# enoyl-CoA delta isomerase 2 (NP_001106914.1), Sus scrofa

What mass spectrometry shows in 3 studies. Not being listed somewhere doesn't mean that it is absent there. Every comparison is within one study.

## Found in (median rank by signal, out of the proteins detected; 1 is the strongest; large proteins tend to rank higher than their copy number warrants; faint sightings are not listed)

heart	no. 400 of 900 (1 study)
skeletal muscle	no. 910 of 1400 (1 study)
muscle satellite cells	no. 1700 of 2700 (1 study)